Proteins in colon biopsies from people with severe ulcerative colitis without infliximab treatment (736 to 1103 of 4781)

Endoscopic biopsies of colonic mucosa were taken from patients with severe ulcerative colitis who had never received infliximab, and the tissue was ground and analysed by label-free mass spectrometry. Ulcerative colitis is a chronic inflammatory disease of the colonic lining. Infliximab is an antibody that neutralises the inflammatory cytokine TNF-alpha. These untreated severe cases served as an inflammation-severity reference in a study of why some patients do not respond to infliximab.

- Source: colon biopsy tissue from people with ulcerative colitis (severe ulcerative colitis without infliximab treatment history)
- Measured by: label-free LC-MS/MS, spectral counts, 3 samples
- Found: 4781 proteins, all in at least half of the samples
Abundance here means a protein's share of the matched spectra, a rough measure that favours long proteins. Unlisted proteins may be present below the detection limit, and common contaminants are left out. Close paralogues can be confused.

EIF3CL (Eukaryotic translation initiation factor 3 subunit C-like protein): 0.033%; RALY (RNA-binding protein Raly): 0.033%; PSMA7 (Proteasome subunit alpha type-7): 0.033%; RPS12 (Small ribosomal subunit protein eS12): 0.033%; HPRT1 (Hypoxanthine-guanine phosphoribosyltransferase): 0.033%; RPS2 (Small ribosomal subunit protein uS5): 0.033%; UQCRFS1 (Cytochrome b-c1 complex subunit Rieske, mitochondrial): 0.033%; PML (Protein PML): 0.032%; RPS21 (Small ribosomal subunit protein eS21): 0.032%; PLEKHO2 (Pleckstrin homology domain-containing family O member 2): 0.032%; APOE (Apolipoprotein E): 0.032%; RTN4 (Reticulon-4): 0.032%; DYNC1LI1 (Cytoplasmic dynein 1 light intermediate chain 1): 0.032%; ERLEC1 (Endoplasmic reticulum lectin 1): 0.032%; SORBS1 (Sorbin and SH3 domain-containing protein 1): 0.032%; CSPG4 (Chondroitin sulfate proteoglycan 4): 0.032%; RPL15 (Large ribosomal subunit protein eL15): 0.032%; ILK (Scaffold protein ILK): 0.032%; ALDH1B1 (Aldehyde dehydrogenase X, mitochondrial): 0.032%; MAPRE1 (Microtubule-associated protein RP/EB family member 1): 0.032%; VAT1 (Synaptic vesicle membrane protein VAT-1 homolog): 0.032%; CAPN2 (Calpain-2 catalytic subunit): 0.032%; ZYX (Zyxin): 0.032%; AIFM1 (Apoptosis-inducing factor 1, mitochondrial): 0.032%; SLC25A5 (ADP/ATP translocase 2): 0.032%.
ACAT2 (Acetyl-CoA acetyltransferase, cytosolic): 0.032%; ARPC1A (Actin-related protein 2/3 complex subunit 1A): 0.032%; DPP4 (Dipeptidyl peptidase 4): 0.032%; SERPINF1 (Pigment epithelium-derived factor): 0.032%; MYO1D (Unconventional myosin-Id): 0.032%; THYN1 (Thymocyte nuclear protein 1): 0.032%; TWF2 (Twinfilin-2): 0.032%; STXBP2 (Syntaxin-binding protein 2): 0.032%; PRKAR2A (cAMP-dependent protein kinase type II-alpha regulatory subunit): 0.032%; APMAP (Adipocyte plasma membrane-associated protein): 0.032%; CHGA (Chromogranin-A): 0.032%; IRGQ (Immunity-related GTPase family Q protein): 0.032%; QSOX1 (Sulfhydryl oxidase 1): 0.032%; EIF3B (Eukaryotic translation initiation factor 3 subunit B): 0.032%; MDH1 (Malate dehydrogenase, cytoplasmic): 0.032%; MMP8 (Neutrophil collagenase): 0.032%; SEC23B (Protein transport protein Sec23B): 0.032%; ALDH7A1 (Alpha-aminoadipic semialdehyde dehydrogenase): 0.032%; FARSB (Phenylalanine--tRNA ligase beta subunit): 0.032%; GPX1 (Glutathione peroxidase 1): 0.032%; EIF5A (Eukaryotic translation initiation factor 5A-1): 0.031%; PLS1 (Plastin-1): 0.031%; AP2M1 (AP-2 complex subunit mu): 0.031%; AKR1C3 (Aldo-keto reductase family 1 member C3): 0.031%; PRDX3 (Thioredoxin-dependent peroxide reductase, mitochondrial): 0.031%.
LMCD1 (LIM and cysteine-rich domains protein 1): 0.031%; OGN (Mimecan): 0.031%; APEH (Acylamino-acid-releasing enzyme): 0.031%; TTLL12 (Tubulin--tyrosine ligase-like protein 12): 0.031%; HNRNPH3 (Heterogeneous nuclear ribonucleoprotein H3): 0.031%; UBE2K (Ubiquitin-conjugating enzyme E2 K): 0.031%; AFDN (Afadin): 0.031%; ENAH (Protein enabled homolog): 0.031%; TRIM25 (E3 ubiquitin/ISG15 ligase TRIM25): 0.031%; DDAH1 (N(G),N(G)-dimethylarginine dimethylaminohydrolase 1): 0.031%; GOLGB1 (Golgin subfamily B member 1): 0.031%; ABI1 (Abl interactor 1): 0.031%; MAT2A (S-adenosylmethionine synthase isoform type-2): 0.031%; NCF2 (Neutrophil cytosol factor 2): 0.031%; ARPC4 (Actin-related protein 2/3 complex subunit 4): 0.031%; SUMF2 (Inactive C-alpha-formylglycine-generating enzyme 2): 0.031%; TP53I3 (Quinone oxidoreductase PIG3): 0.031%; EIF2S1 (Eukaryotic translation initiation factor 2 subunit 1): 0.031%; TINAGL1 (Tubulointerstitial nephritis antigen-like): 0.031%; AHSA1 (Activator of 90 kDa heat shock protein ATPase homolog 1): 0.031%; SNX2 (Sorting nexin-2): 0.031%; COPG1 (Coatomer subunit gamma-1): 0.031%; SNRNP40 (U5 small nuclear ribonucleoprotein 40 kDa protein): 0.031%; HP1BP3 (Heterochromatin protein 1-binding protein 3): 0.031%; ACAA1 (3-ketoacyl-CoA thiolase, peroxisomal): 0.031%.
CERT1 (Ceramide transfer protein): 0.031%; PAPSS2 (Bifunctional 3'-phosphoadenosine 5'-phosphosulfate synthase 2): 0.031%; VWA5A (von Willebrand factor A domain-containing protein 5A): 0.031%; FHL2 (Four and a half LIM domains protein 2): 0.03%; H6PD (GDH/6PGL endoplasmic bifunctional protein): 0.03%; PHB1 (Prohibitin 1): 0.03%; CNPY2 (Protein canopy homolog 2): 0.03%; PDHB (Pyruvate dehydrogenase E1 component subunit beta, mitochondrial): 0.03%; STAU1 (Double-stranded RNA-binding protein Staufen homolog 1): 0.03%; EIF4B (Eukaryotic translation initiation factor 4B): 0.03%; KARS1 (Lysine--tRNA ligase): 0.03%; DYNC1LI2 (Cytoplasmic dynein 1 light intermediate chain 2): 0.03%; AIP (AH receptor-interacting protein): 0.03%; ITGAX (Integrin alpha-X): 0.03%; LAD1 (Ladinin-1): 0.03%; LRRC47 (Leucine-rich repeat-containing protein 47): 0.03%; UBQLN2 (Ubiquilin-2): 0.03%; CAMP (Cathelicidin antimicrobial peptide): 0.03%; ITLN1 (Intelectin-1): 0.03%; RELA (Transcription factor p65): 0.03%; NDUFV2 (NADH dehydrogenase [ubiquinone] flavoprotein 2, mitochondrial): 0.03%; FUCA1 (Tissue alpha-L-fucosidase): 0.03%; PPM1A (Protein phosphatase 1A): 0.03%; ACSL4 (Long-chain-fatty-acid--CoA ligase 4): 0.03%; GALE (UDP-glucose 4-epimerase): 0.03%.
CAD (Multifunctional protein CAD): 0.03%; MAT2B (Methionine adenosyltransferase 2 subunit beta): 0.03%; TRIOBP (TRIO and F-actin-binding protein): 0.03%; SMAP2 (Stromal membrane-associated protein 2): 0.03%; TPD52L2 (Tumor protein D54): 0.03%; NIT2 (Omega-amidase NIT2): 0.03%; HNRNPU (Heterogeneous nuclear ribonucleoprotein U): 0.03%; MYO1B (Unconventional myosin-Ib): 0.03%; ABHD11 (sn-1-specific diacylglycerol lipase ABHD11): 0.03%; CD163L1 (Scavenger receptor cysteine-rich type 1 protein M160): 0.03%; RRAS (Ras-related protein R-Ras): 0.03%; OGDH (2-oxoglutarate dehydrogenase complex component E1): 0.03%; CYRIB (CYFIP-related Rac1 interactor B): 0.03%; SEC23A (Protein transport protein Sec23A): 0.03%; SERPING1 (Plasma protease C1 inhibitor): 0.03%; IDE (Insulin-degrading enzyme): 0.03%; TBCA (Tubulin-specific chaperone A): 0.03%; PTPRJ (Receptor-type tyrosine-protein phosphatase eta): 0.03%; ATP5PO (ATP synthase peripheral stalk subunit OSCP, mitochondrial): 0.03%; CLINT1 (Clathrin interactor 1): 0.03%; RBM12 (RNA-binding protein 12): 0.03%; EIF2A (Eukaryotic translation initiation factor 2A): 0.03%; TXN (Thioredoxin): 0.03%; SPARC (SPARC): 0.03%; TTC38 (Tetratricopeptide repeat protein 38): 0.029%.
PPA2 (Inorganic pyrophosphatase 2, mitochondrial): 0.029%; ACADM (Medium-chain specific acyl-CoA dehydrogenase, mitochondrial): 0.029%; CRYAB (Alpha-crystallin B chain): 0.029%; ALPL (Alkaline phosphatase, tissue-nonspecific isozyme): 0.029%; ACBD3 (Golgi resident protein GCP60): 0.029%; ARFIP1 (Arfaptin-1): 0.029%; C7 (Complement component C7): 0.029%; PRKCD (Protein kinase C delta type): 0.029%; STOM (Stomatin): 0.029%; SULT1B1 (Sulfotransferase 1B1): 0.029%; UBE2N (Ubiquitin-conjugating enzyme E2 N): 0.029%; ITGA2 (Integrin alpha-2): 0.029%; YLPM1 (YLP motif-containing protein 1): 0.029%; GFUS (GDP-L-fucose synthase): 0.029%; COL4A2 (Collagen alpha-2(IV) chain): 0.029%; SIAE (Sialate O-acetylesterase): 0.029%; UBAP2L (Ubiquitin-associated protein 2-like): 0.029%; DNAJC3 (DnaJ homolog subfamily C member 3): 0.029%; CYB5R3 (NADH-cytochrome b5 reductase 3): 0.029%; PSMD5 (26S proteasome non-ATPase regulatory subunit 5): 0.029%; IL16 (Pro-interleukin-16): 0.029%; GGH (Gamma-glutamyl hydrolase): 0.029%; NUDT21 (Cleavage and polyadenylation specificity factor subunit 5): 0.029%; EIF2S3 (Eukaryotic translation initiation factor 2 subunit 3): 0.029%; ALDH9A1 (4-trimethylaminobutyraldehyde dehydrogenase): 0.029%.
TPSB2 (Tryptase beta-2): 0.029%; BCAP31 (B-cell receptor-associated protein 31): 0.029%; SOD1 (Superoxide dismutase [Cu-Zn]): 0.029%; PRTN3 (Myeloblastin): 0.029%; NFKB1 (Nuclear factor NF-kappa-B p105 subunit): 0.029%; ESD (S-formylglutathione hydrolase): 0.029%; NDUFB10 (NADH dehydrogenase [ubiquinone] 1 beta subcomplex subunit 10): 0.029%; PRAM1 (PML-RARA-regulated adapter molecule 1): 0.029%; APEX1 (DNA repair nuclease/redox regulator APEX1): 0.029%; NMI (N-myc-interactor): 0.029%; TOR1AIP1 (Torsin-1A-interacting protein 1): 0.029%; FBLN2 (Fibulin-2): 0.029%; DCN (Decorin): 0.029%; ATP6V1E1 (V-type proton ATPase subunit E 1): 0.029%; MCAM (Cell surface glycoprotein MUC18): 0.029%; USP9X (Ubiquitin carboxyl-terminal hydrolase 9X): 0.029%; COPE (Coatomer subunit epsilon): 0.029%; BIN1 (Myc box-dependent-interacting protein 1): 0.028%; EIF3F (Eukaryotic translation initiation factor 3 subunit F): 0.028%; RPL23 (Large ribosomal subunit protein uL14): 0.028%; NCK1 (SH2/SH3 adapter protein NCK1): 0.028%; CTSZ (Cathepsin Z): 0.028%; UBE2L3 (Ubiquitin-conjugating enzyme E2 L3): 0.028%; SYNPO2 (Synaptopodin-2): 0.028%; CNP (2',3'-cyclic-nucleotide 3'-phosphodiesterase): 0.028%.
AOC3 (Amine oxidase [copper-containing] 3): 0.028%; GK (Glycerol kinase): 0.028%; LRG1 (Leucine-rich alpha-2-glycoprotein): 0.028%; TXNRD1 (Thioredoxin reductase 1, cytoplasmic): 0.028%; PSAT1 (Phosphoserine aminotransferase): 0.028%; RPS6KA1 (Ribosomal protein S6 kinase alpha-1): 0.028%; PRPF19 (Pre-mRNA-processing factor 19): 0.028%; SPR (Sepiapterin reductase): 0.028%; DDX39B (Spliceosome RNA helicase DDX39B): 0.028%; EWSR1 (RNA-binding protein EWS): 0.028%; PALM2AKAP2 (PALM2-AKAP2 fusion protein): 0.028%; CRK (Adapter molecule crk): 0.028%; SARS1 (Serine--tRNA ligase, cytoplasmic): 0.028%; AP2A2 (AP-2 complex subunit alpha-2): 0.028%; ACIN1 (Apoptotic chromatin condensation inducer in the nucleus): 0.028%; IMPDH1 (Inosine-5'-monophosphate dehydrogenase 1): 0.028%; NAPRT (Nicotinate phosphoribosyltransferase): 0.028%; STRN (Striatin): 0.028%; RPS16 (Small ribosomal subunit protein uS9): 0.028%; RANGAP1 (Ran GTPase-activating protein 1): 0.028%; SUCLA2 (Succinate--CoA ligase [ADP-forming] subunit beta, mitochondrial): 0.028%; MMP1 (Interstitial collagenase): 0.028%; ETFA (Electron transfer flavoprotein subunit alpha, mitochondrial): 0.028%; VDAC3 (Non-selective voltage-gated ion channel VDAC3): 0.028%; NUDT5 (ADP-sugar pyrophosphatase): 0.028%.
AP3D1 (AP-3 complex subunit delta-1): 0.028%; NAPA (Alpha-soluble NSF attachment protein): 0.028%; NDRG1 (Protein NDRG1): 0.028%; P4HA1 (Prolyl 4-hydroxylase subunit alpha-1): 0.028%; PSMD1 (26S proteasome non-ATPase regulatory subunit 1): 0.028%; SYNM (Synemin): 0.028%; IRF2BP2 (Interferon regulatory factor 2-binding protein 2): 0.028%; COTL1 (Coactosin-like protein): 0.028%; SNX12 (Sorting nexin-12): 0.028%; ITIH1 (Inter-alpha-trypsin inhibitor heavy chain H1): 0.028%; NANS (N-acetylneuraminate-9-phosphate synthase): 0.028%; ACSS2 (Acetyl-coenzyme A synthetase, cytoplasmic): 0.028%; IDH3B (Isocitrate dehydrogenase [NAD] subunit beta, mitochondrial): 0.028%; PUF60 (Poly(U)-binding-splicing factor PUF60): 0.028%; HSPA2 (Heat shock-related 70 kDa protein 2): 0.028%; YWHAB (14-3-3 protein beta/alpha): 0.028%; LYN (Tyrosine-protein kinase Lyn): 0.028%; HLA-DRA (HLA class II histocompatibility antigen, DR alpha chain): 0.028%; PLPBP (Pyridoxal phosphate homeostasis protein): 0.028%; TCIRG1 (V-type proton ATPase 116 kDa subunit a 3): 0.027%; CES2 (Cocaine esterase): 0.027%; SLC12A2 (Solute carrier family 12 member 2): 0.027%; DLD (Dihydrolipoyl dehydrogenase, mitochondrial): 0.027%; SERPIND1 (Heparin cofactor 2): 0.027%; SRSF6 (Serine/arginine-rich splicing factor 6): 0.027%.
CHORDC1 (Cysteine and histidine-rich domain-containing protein 1): 0.027%; DPP7 (Dipeptidyl peptidase 2): 0.027%; PFKP (ATP-dependent 6-phosphofructokinase, platelet type): 0.027%; STAT5B (Signal transducer and activator of transcription 5B): 0.027%; SDF4 (45 kDa calcium-binding protein): 0.027%; RPLP2 (Large ribosomal subunit protein P2): 0.027%; NDUFV1 (NADH dehydrogenase [ubiquinone] flavoprotein 1, mitochondrial): 0.027%; RNASE2 (Non-secretory ribonuclease): 0.027%; LMO7 (LIM domain only protein 7): 0.027%; FKBP5 (Peptidyl-prolyl cis-trans isomerase FKBP5): 0.027%; RPL3 (Large ribosomal subunit protein uL3): 0.027%; MPI (Mannose-6-phosphate isomerase): 0.027%; PFAS (Phosphoribosylformylglycinamidine synthase): 0.027%; ROCK1 (Rho-associated protein kinase 1): 0.027%, found in 2 of 3; CLCA4 (Calcium-activated chloride channel regulator 4): 0.027%; SYK (Tyrosine-protein kinase SYK): 0.027%; PSMA4 (Proteasome subunit alpha type-4): 0.027%; PPID (Peptidyl-prolyl cis-trans isomerase D): 0.027%; ARPC5 (Actin-related protein 2/3 complex subunit 5): 0.027%; NUMB (Protein numb homolog): 0.027%; RAB5B (Ras-related protein Rab-5B): 0.027%; RPS9 (Small ribosomal subunit protein uS4): 0.027%; STRAP (Serine-threonine kinase receptor-associated protein): 0.027%; APPL1 (DCC-interacting protein 13-alpha): 0.027%; GUSB (Beta-glucuronidase): 0.027%.
PDLIM4 (PDZ and LIM domain protein 4): 0.027%; TXNL1 (Thioredoxin-like protein 1): 0.027%; MCTS1 (Malignant T-cell-amplified sequence 1): 0.027%; EML4 (Echinoderm microtubule-associated protein-like 4): 0.027%; GOLGA4 (Golgin subfamily A member 4): 0.027%; SRSF9 (Serine/arginine-rich splicing factor 9): 0.027%; ELANE (Neutrophil elastase): 0.027%; PPIF (Peptidyl-prolyl cis-trans isomerase F, mitochondrial): 0.027%; MTPN (Myotrophin): 0.027%; ECHS1 (Enoyl-CoA hydratase, mitochondrial): 0.027%; CACYBP (Calcyclin-binding protein): 0.027%; CNN3 (Calponin-3): 0.027%; SNRPB (Small nuclear ribonucleoprotein-associated proteins B and B'): 0.027%; CPOX (Oxygen-dependent coproporphyrinogen-III oxidase, mitochondrial): 0.027%; DUSP23 (Dual specificity protein phosphatase 23): 0.027%; MTAP (S-methyl-5'-thioadenosine phosphorylase): 0.027%; CASP7 (Caspase-7): 0.027%; DHX9 (ATP-dependent RNA helicase A): 0.027%; PTK2B (Protein-tyrosine kinase 2-beta): 0.027%; UBE2V2 (Ubiquitin-conjugating enzyme E2 variant 2): 0.026%; DNPEP (Aspartyl aminopeptidase): 0.026%; MYO1G (Unconventional myosin-Ig): 0.026%; CCDC88B (Coiled-coil domain-containing protein 88B): 0.026%; SMARCC2 (SWI/SNF complex subunit SMARCC2): 0.026%; ACTL6A (Actin-like protein 6A): 0.026%.
ARF4 (ADP-ribosylation factor 4): 0.026%; MARS1 (Methionine--tRNA ligase, cytoplasmic): 0.026%; DAB2 (Disabled homolog 2): 0.026%; HRG (Histidine-rich glycoprotein): 0.026%; ARFGAP3 (ADP-ribosylation factor GTPase-activating protein 3): 0.026%; TRIP11 (Thyroid receptor-interacting protein 11): 0.026%; KLC1 (Kinesin light chain 1): 0.026%; KCTD12 (BTB/POZ domain-containing protein KCTD12): 0.026%; COL15A1 (Collagen alpha-1(XV) chain): 0.026%; ERC1 (ELKS/Rab6-interacting/CAST family member 1): 0.026%; EIF3E (Eukaryotic translation initiation factor 3 subunit E): 0.026%; ELAVL1 (ELAV-like protein 1): 0.026%; PHB2 (Prohibitin-2): 0.026%; RPL7 (Large ribosomal subunit protein uL30): 0.026%; OSTF1 (Osteoclast-stimulating factor 1): 0.026%; LRRC40 (Leucine-rich repeat-containing protein 40): 0.026%; ADD1 (Alpha-adducin): 0.026%; PSMD9 (26S proteasome non-ATPase regulatory subunit 9): 0.026%; PLBD1 (Phospholipase B-like 1): 0.026%; AGR3 (Anterior gradient protein 3): 0.026%; RBP4 (Retinol-binding protein 4): 0.026%; TPM3 (Tropomyosin alpha-3 chain): 0.026%; RPS4X (Small ribosomal subunit protein eS4, X isoform): 0.026%; EFEMP1 (EGF-containing fibulin-like extracellular matrix protein 1): 0.026%; UBE2Z (Ubiquitin-conjugating enzyme E2 Z): 0.026%.
ACTR2 (Actin-related protein 2): 0.026%; CA4 (Carbonic anhydrase 4): 0.026%; IL4I1 (L-amino-acid oxidase): 0.026%; ADA (Adenosine deaminase): 0.026%; NIBAN2 (Protein Niban 2): 0.026%; RPLP0/RPLP0P6 (Large ribosomal subunit protein uL10): 0.026%; HNRNPR (Heterogeneous nuclear ribonucleoprotein R): 0.026%; CEACAM5 (Cell adhesion molecule CEACAM5): 0.026%; C11orf54 (Ester hydrolase C11orf54): 0.026%; EHD4 (EH domain-containing protein 4): 0.026%; FAH (Fumarylacetoacetase): 0.026%; RNASE3 (Eosinophil cationic protein): 0.026%; YWHAH (14-3-3 protein eta): 0.026%; SPINT1 (Kunitz-type protease inhibitor 1): 0.026%; COX6B1 (Cytochrome c oxidase subunit 6B1): 0.026%; ALDH4A1 (Delta-1-pyrroline-5-carboxylate dehydrogenase, mitochondrial): 0.026%; DMBT1 (Scavenger receptor cysteine-rich domain-containing protein DMBT1): 0.026%; RAB2A (Ras-related protein Rab-2A): 0.026%; LRRC59 (Leucine-rich repeat-containing protein 59): 0.026%; ARL8B (ADP-ribosylation factor-like protein 8B): 0.026%; VAPA (Vesicle-associated membrane protein-associated protein A): 0.025%; PAFAH1B3 (Platelet-activating factor acetylhydrolase IB subunit alpha1): 0.025%; RPL13 (Large ribosomal subunit protein eL13): 0.025%; DTYMK (Thymidylate kinase): 0.025%; TNS3 (Tensin-3): 0.025%.
RCC2 (Protein RCC2): 0.025%; NDUFA8 (NADH dehydrogenase [ubiquinone] 1 alpha subcomplex subunit 8): 0.025%; PCOLCE (Procollagen C-endopeptidase enhancer 1): 0.025%; PSMD11 (26S proteasome non-ATPase regulatory subunit 11): 0.025%; SORL1 (Sortilin-related receptor): 0.025%; MTDH (Protein LYRIC): 0.025%; RBM4 (RNA-binding protein 4): 0.025%; MIF (Macrophage migration inhibitory factor): 0.025%; KIAA1217 (Sickle tail protein homolog): 0.025%; OPLAH (5-oxoprolinase): 0.025%; AHCYL1 (S-adenosylhomocysteine hydrolase-like protein 1): 0.025%; CMPK1 (UMP-CMP kinase): 0.025%; GTF2I (General transcription factor II-I): 0.025%; LRBA (Lipopolysaccharide-responsive and beige-like anchor protein): 0.025%; EPHX1 (Epoxide hydrolase 1): 0.025%; CCDC6 (Coiled-coil domain-containing protein 6): 0.025%; PDLIM5 (PDZ and LIM domain protein 5): 0.025%; HNRNPH2 (Heterogeneous nuclear ribonucleoprotein H2): 0.025%; IFI35 (Interferon-induced 35 kDa protein): 0.025%; SORBS3 (Vinexin): 0.025%; ANKRD44 (Serine/threonine-protein phosphatase 6 regulatory ankyrin repeat subunit B): 0.025%; STK10 (Serine/threonine-protein kinase 10): 0.025%; NIT1 (Deaminated glutathione amidase): 0.025%; RUVBL2 (RuvB-like 2): 0.025%; MMP14 (Matrix metalloproteinase-14): 0.025%.
IGFBP7 (Insulin-like growth factor-binding protein 7): 0.025%; SLC3A2 (Amino acid transporter heavy chain SLC3A2): 0.025%; ARFGAP2 (ADP-ribosylation factor GTPase-activating protein 2): 0.025%; ARPC3 (Actin-related protein 2/3 complex subunit 3): 0.025%; RSU1 (Ras suppressor protein 1): 0.025%; SIRPA (Tyrosine-protein phosphatase non-receptor type substrate 1): 0.025%; PICALM (Phosphatidylinositol-binding clathrin assembly protein): 0.025%; DOCK8 (Dedicator of cytokinesis protein 8): 0.025%, found in 2 of 3; AKR7A3 (Aldo-keto reductase family 7 member A3): 0.025%; TRNT1 (CCA tRNA nucleotidyltransferase 1, mitochondrial): 0.025%; UBXN1 (UBX domain-containing protein 1): 0.025%; MAPK3 (Mitogen-activated protein kinase 3): 0.025%; ACY1 (Aminoacylase-1): 0.025%; ZC3HAV1 (Zinc finger CCCH-type antiviral protein 1): 0.025%; HNRNPA0 (Heterogeneous nuclear ribonucleoprotein A0): 0.025%; HBG1 (Hemoglobin subunit gamma-1): 0.025%; RPL6 (Large ribosomal subunit protein eL6): 0.025%; RPS10 (Small ribosomal subunit protein eS10): 0.025%.